NP_001230350.1, ATP-dependent (S)-NAD(P)H-hydrate dehydratase isoform 1 in Sus scrofa

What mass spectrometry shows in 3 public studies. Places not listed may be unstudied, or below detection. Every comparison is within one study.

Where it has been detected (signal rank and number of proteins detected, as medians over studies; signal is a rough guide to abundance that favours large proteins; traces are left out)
  skeletal muscle (thigh) [no. 780 of 1700 (1 study)]
  skeletal muscle (upper arm) [no. 770 of 1600 (1 study)]
  skeletal muscle [no. 940 of 1400 (1 study)]

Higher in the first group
  satellite cells isolated from skeletal muscle of 3-day-old pigs and expanded in culture | differentiated vs proliferating, DMD | 1.9× (n=4)